8-Hydroxyoctanoic acid

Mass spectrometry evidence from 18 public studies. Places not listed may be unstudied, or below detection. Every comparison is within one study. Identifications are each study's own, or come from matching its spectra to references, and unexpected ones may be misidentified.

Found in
blood serum (Mus musculus) | 4 studies
feces (Homo sapiens) | 2 studies
cecal contents (Mus musculus) | 2 studies
skeletal muscle (Bos taurus) | 1 study
blood serum (Homo sapiens) | 1 study
liver (Homo sapiens) | 1 study
blood serum (Homo sapiens with Plasmodium falciparum) | 1 study
blood plasma (Homo sapiens) | 1 study
lung (Mus musculus) | 1 study
cecum (Mus musculus) | 1 study
blood plasma (Mus musculus) | 1 study
colon mucosa (Mus musculus) | 1 study
stomach contents (Mus musculus) | 1 study
proximal small intestine contents (Mus musculus) | 1 study
mid small intestine contents (Mus musculus) | 1 study
distal small intestine contents (Mus musculus) | 1 study
colon contents (Mus musculus) | 1 study
rumen fluid (Ovis aries) | 1 study
fruit (Phoenix dactylifera) | 1 study
urine (Rattus norvegicus) | 1 study
feces (microbial community with Homo sapiens) | 1 study

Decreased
Plasmodium falciparum malaria vs before infection [serum of children]: 5.6-fold (n=99)